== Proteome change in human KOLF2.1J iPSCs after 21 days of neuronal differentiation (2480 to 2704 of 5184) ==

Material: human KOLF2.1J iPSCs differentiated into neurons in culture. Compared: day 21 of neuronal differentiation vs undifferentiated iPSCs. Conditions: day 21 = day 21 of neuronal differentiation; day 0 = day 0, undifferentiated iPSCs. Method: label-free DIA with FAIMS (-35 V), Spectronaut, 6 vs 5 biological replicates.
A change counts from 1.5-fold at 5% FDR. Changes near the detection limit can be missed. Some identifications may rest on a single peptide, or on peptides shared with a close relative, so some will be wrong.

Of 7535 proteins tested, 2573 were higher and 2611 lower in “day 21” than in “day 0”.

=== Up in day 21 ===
IQSEC1  3.7x, 6/6 agree, q=9e-12
CLSTN3  3.7x, 6/6 agree, q=0.0002
MARCKSL1  3.7x, 6/6 agree, q=0.0001
PDE4DIP  3.7x, 6/6 agree, q=8e-10
RALGAPA2  3.7x, 6/6 agree, q=0.01
RAB4A  3.7x, 6/6 agree, q=3e-11
PLD3  3.7x, 6/6 agree, q=2e-11
FBXO42  3.7x, 6/6 agree, q=7e-08
SH3BGRL2  3.7x, 6/6 agree, q=0.001
PFKM  3.7x, 6/6 agree, q=2e-10
COX17  3.7x, 6/6 agree, q=1e-09
MTCH2  3.7x, 6/6 agree, q=2e-11
PAFAH1B1  3.7x, 6/6 agree, q=3e-12
THEM4  3.6x, 6/6 agree, q=8e-09
ASPHD1  3.6x, 6/6 agree, q=1e-06
PRKCG  3.6x, 5/5 agree, q=0.0002
INPP4A  3.6x, 6/6 agree, q=2e-11
NUDT19  3.6x, 6/6 agree, q=0.009
NCDN  3.6x, 6/6 agree, q=7e-11
RNH1  3.6x, 6/6 agree, q=4e-12
VANGL2  3.6x, 6/6 agree, q=5e-11
APMAP  3.6x, 6/6 agree, q=6e-10
TTC9  3.6x, 6/6 agree, q=4e-08
RALY  3.6x, 6/6 agree, q=3e-11
NBR1  3.6x, 6/6 agree, q=8e-05
EGLN1  3.6x, 6/6 agree, q=6e-06
SACS  3.6x, 6/6 agree, q=4e-10
DOP1B  3.6x, 6/6 agree, q=1e-06
GMIP  3.6x, 6/6 agree, q=9e-09
GALNT11  3.6x, 6/6 agree, q=2e-05
ZNF32  3.6x, 6/6 agree, q=0.0002
GSK3A  3.6x, 6/6 agree, q=1e-12
NT5C2  3.6x, 6/6 agree, q=2e-10
PHETA2  3.6x, 2/2 agree, q=3e-05
SLC25A22  3.6x, 6/6 agree, q=9e-09
LANCL2  3.6x, 6/6 agree, q=8e-13
OGFRL1  3.6x, 6/6 agree, q=9e-05
TTL  3.6x, 6/6 agree, q=7e-09
SDK1  3.6x, 6/6 agree, q=3e-05
RAP1GAP  3.6x, 6/6 agree, q=1e-08
COX6C  3.6x, 6/6 agree, q=8e-05
RABGGTA  3.6x, 6/6 agree, q=4e-12
OSBPL8  3.6x, 6/6 agree, q=1e-10
RHBDD2  3.5x, 6/6 agree, q=8e-06
FLNC  3.5x, 6/6 agree, q=1e-10
HSPA1L  3.5x, 6/6 agree, q=0.0003
VGF  3.5x, 6/6 agree, q=1e-07
MYEF2  3.5x, 6/6 agree, q=5e-13
PRKAA2  3.5x, 6/6 agree, q=2e-05
PNPO  3.5x, 6/6 agree, q=4e-09
ANKRD13B  3.5x, 6/6 agree, q=0.002
SNX11  3.5x, 6/6 agree, q=2e-05
IRGQ  3.5x, 6/6 agree, q=8e-09
PRKAB2  3.5x, 6/6 agree, q=1e-06
EEF1D  3.5x, 6/6 agree, q=1e-08
NOVA2  3.5x, 6/6 agree, q=2e-06
GNAS  3.5x, 6/6 agree, q=4e-12
TMED8  3.5x, 6/6 agree, q=1e-10
PIP4P1  3.5x, 6/6 agree, q=5e-06
ZER1  3.5x, 5/5 agree, q=7e-05
FARP1  3.5x, 6/6 agree, q=2e-11
RLIM  3.5x, 6/6 agree, q=2e-05
ASL  3.5x, 6/6 agree, q=1e-09
NFATC4  3.5x, 3/3 agree, q=0.01
SUCLA2  3.5x, 6/6 agree, q=7e-11
NDUFV3  3.5x, 6/6 agree, q=5e-05
KIF5A  3.5x, 6/6 agree, q=2e-10
ACOT7  3.5x, 6/6 agree, q=6e-13
VEZT  3.5x, 6/6 agree, q=7e-09
HHIP  3.5x, 6/6 agree, q=0.02
SDCBP  3.5x, 6/6 agree, q=4e-12
GRAMD4  3.5x, 6/6 agree, q=3e-06
PACC1  3.5x, 6/6 agree, q=5e-05
MLLT3  3.5x, 6/6 agree, q=6e-06
ACTB  3.5x, 6/6 agree, q=2e-06
DYNLRB1  3.5x, 6/6 agree, q=0.0001
CHMP6  3.4x, 6/6 agree, q=2e-09
SLC25A46  3.4x, 6/6 agree, q=4e-05
SEMA4C  3.4x, 6/6 agree, q=3e-11
RHOT1  3.4x, 6/6 agree, q=2e-10
TTC5  3.4x, 6/6 agree, q=1e-11
PRXL2A  3.4x, 6/6 agree, q=1e-06
PIGK  3.4x, 6/6 agree, q=2e-05
WDFY3  3.4x, 6/6 agree, q=3e-09
DOCK2  3.4x, 5/5 agree, q=3e-07
TAOK3  3.4x, 6/6 agree, q=1e-08
PLCL2  3.4x, 6/6 agree, q=1e-10
PRKAG1  3.4x, 6/6 agree, q=4e-06
ACAT1  3.4x, 6/6 agree, q=9e-12
APOO  3.4x, 6/6 agree, q=2e-11
STK39  3.4x, 6/6 agree, q=5e-12
DOK1  3.4x, 6/6 agree, q=0.0005
B4DLN1 – Mitochondrial dicarboxylate carrier  3.4x, 6/6 agree, q=4e-08
PIGX  3.4x, 6/6 agree, q=0.0001
AP3M2  3.4x, 6/6 agree, q=1e-09
MORC4  3.4x, 5/5 agree, q=0.002
SHTN1  3.4x, 6/6 agree, q=8e-11
ABHD16A  3.4x, 6/6 agree, q=2e-08
CSNK1G2  3.4x, 6/6 agree, q=2e-08
GGT7  3.4x, 6/6 agree, q=8e-06
BPNT1  3.4x, 6/6 agree, q=7e-09
FIGNL1  3.4x, 6/6 agree, q=2e-11
MACROH2A1  3.4x, 6/6 agree, q=6e-11
FHL1  3.4x, 6/6 agree, q=2e-11
ABI2  3.4x, 6/6 agree, q=5e-11
RALGAPA1  3.4x, 6/6 agree, q=9e-10
CCDC22  3.4x, 6/6 agree, q=1e-11
TBCK  3.4x, 6/6 agree, q=6e-11
PCBD2  3.3x, 6/6 agree, q=1e-05
ARHGAP35  3.3x, 6/6 agree, q=3e-11
LIN7C  3.3x, 6/6 agree, q=9e-07
MEGF8  3.3x, 6/6 agree, q=2e-07

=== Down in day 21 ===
ABCF1  2.9x, 6/6 agree, q=4e-12
UCK1  2.9x, 2/2 agree, q=0.001
NAA25  2.9x, 6/6 agree, q=0.0006
HSPBP1  2.9x, 6/6 agree, q=1e-05
RRP1B  2.9x, 6/6 agree, q=6e-11
BIN3  2.9x, 4/4 agree, q=4e-06
PCDH10  2.9x, 6/6 agree, q=3e-07
AKAP11  2.9x, 4/4 agree, q=0.0001
WFS1  2.9x, 6/6 agree, q=3e-07
RPS3  2.9x, 6/6 agree, q=4e-11
PABPC1L2A  2.8x, 6/6 agree, q=2e-05
CHMP4A  2.8x, 4/4 agree, q=2e-05
ALKBH3  2.8x, 6/6 agree, q=2e-07
ZBTB2  2.8x, 6/6 agree, q=5e-06
SMG7  2.8x, 4/4 agree, q=6e-05
CERS2  2.8x, 6/6 agree, q=7e-06
LTA4H  2.8x, 6/6 agree, q=1e-10
TBC1D15  2.8x, 6/6 agree, q=4e-12
PLOD3  2.8x, 6/6 agree, q=6e-06
TDP1  2.8x, 6/6 agree, q=5e-09
DNAAF2  2.8x, 4/4 agree, q=0.0003
RPL28  2.8x, 6/6 agree, q=0.02
ZNF598  2.8x, 6/6 agree, q=6e-09
MTM1  2.8x, 3/3 agree, q=2e-05
KIAA1958  2.8x, 5/5 agree, q=0.0001
RPS3A  2.8x, 6/6 agree, q=3e-10
CACYBP  2.8x, 6/6 agree, q=3e-07
METTL14  2.8x, 6/6 agree, q=0.001
NAA50  2.8x, 6/6 agree, q=6e-12
ANOS1  2.8x, 6/6 agree, q=9e-10
MKNK2  2.8x, 3/3 agree, q=4e-05
TAF4  2.8x, 6/6 agree, q=6e-09
HUS1  2.8x, 6/6 agree, q=1e-05
FIP1L1  2.8x, 6/6 agree, q=7e-10
EOGT  2.8x, 3/3 agree, q=0.003
DIAPH1  2.8x, 6/6 agree, q=6e-11
RBM19  2.8x, 6/6 agree, q=2e-08
TXLNA  2.8x, 6/6 agree, q=1e-06
ACTL6A  2.8x, 6/6 agree, q=6e-09
SPECC1  2.8x, 4/4 agree, q=0.005
TMTC3  2.8x, 6/6 agree, q=4e-10
FHL3  2.8x, 5/5 agree, q=3e-05
STX10  2.8x, 2/2 agree, q=0.009
EXOSC8  2.8x, 6/6 agree, q=6e-11
PQBP1  2.8x, 6/6 agree, q=2e-05
HSD17B4  2.8x, 6/6 agree, q=3e-11
EIF3K  2.8x, 6/6 agree, q=0.0001
RPL10A  2.8x, 6/6 agree, q=3e-07
TRIM24  2.8x, 6/6 agree, q=3e-09
TLE1  2.8x, 5/6 agree, q=0.02
EIF3M  2.8x, 6/6 agree, q=4e-10
CFDP1  2.8x, 6/6 agree, q=1e-05
CBX3  2.8x, 6/6 agree, q=3e-09
UTP25  2.8x, 6/6 agree, q=0.0003
FASTKD2  2.8x, 6/6 agree, q=0.0003
UROD  2.8x, 6/6 agree, q=3e-05
ZC3H14  2.8x, 6/6 agree, q=1e-10
TXNDC5  2.8x, 6/6 agree, q=3e-05
KMT2D  2.8x, 6/6 agree, q=4e-07
SKI  2.8x, 5/5 agree, q=2e-05
ELP1  2.8x, 6/6 agree, q=3e-09
IQCB1  2.8x, 2/2 agree, q=0.0002
QSOX2  2.8x, 6/6 agree, q=8e-05
H3BNC9 – Cytoplasmic polyadenylation element-binding protein 1  2.8x, 6/6 agree, q=5e-11
UXT  2.8x, 6/6 agree, q=8e-07
COQ8B  2.8x, 5/5 agree, q=6e-05
MBD3  2.8x, 6/6 agree, q=0.0007
MAT2B  2.8x, 6/6 agree, q=1e-10
MIER1  2.8x, 3/3 agree, q=3e-06
HMGCR  2.8x, 6/6 agree, q=9e-08
AAR2  2.8x, 6/6 agree, q=5e-07
RSRC1  2.8x, 6/6 agree, q=2e-05
SF3B5  2.8x, 2/2 agree, q=0.01
CLIC4  2.8x, 6/6 agree, q=3e-08
CDC40  2.8x, 6/6 agree, q=3e-06
CXXC5  2.8x, 5/5 agree, q=1e-06
CPSF2  2.8x, 6/6 agree, q=4e-11
SF3A1  2.8x, 6/6 agree, q=4e-09
RPSA  2.8x, 6/6 agree, q=7e-07
ZNF646  2.7x, 4/4 agree, q=0.0003
ATG101  2.7x, 2/2 agree, q=0.002
MAGED2  2.7x, 6/6 agree, q=6e-05
ICE2  2.7x, 2/2 agree, q=0.002
RPL31  2.7x, 6/6 agree, q=6e-05
ING1  2.7x, 6/6 agree, q=4e-06
MLH1  2.7x, 6/6 agree, q=9e-10
RPL19  2.7x, 6/6 agree, q=3e-05
SRBD1  2.7x, 6/6 agree, q=6e-05
INTS13  2.7x, 6/6 agree, q=3e-09
IVNS1ABP  2.7x, 6/6 agree, q=2e-09
TRIP12  2.7x, 6/6 agree, q=4e-10
ENDOG  2.7x, 6/6 agree, q=5e-07
CNOT7  2.7x, 6/6 agree, q=1e-08
ZNF799/ZNF443  2.7x, 5/5 agree, q=0.0002
MED15  2.7x, 6/6 agree, q=3e-05
CASP6  2.7x, 6/6 agree, q=9e-06
RAB13  2.7x, 5/5 agree, q=2e-06
LRRFIP1  2.7x, 6/6 agree, q=5e-06
CHD7  2.7x, 6/6 agree, q=2e-09
STAU1  2.7x, 6/6 agree, q=3e-10
TRABD  2.7x, 6/6 agree, q=4e-05
ELP5  2.7x, 6/6 agree, q=0.003
CASKIN2  2.7x, 5/5 agree, q=0.003
DNAJC7  2.7x, 6/6 agree, q=1e-12
ARHGEF1  2.7x, 6/6 agree, q=2e-05
CDAN1  2.7x, 3/3 agree, q=0.0001
ZMYM4  2.7x, 6/6 agree, q=2e-09
GRSF1  2.7x, 6/6 agree, q=3e-06
TARS1  2.7x, 6/6 agree, q=7e-12
UBAC2  2.7x, 6/6 agree, q=7e-08
TELO2  2.7x, 6/6 agree, q=2e-10
GALNT2  2.7x, 6/6 agree, q=6e-09
STK33  2.7x, 4/4 agree, q=3e-05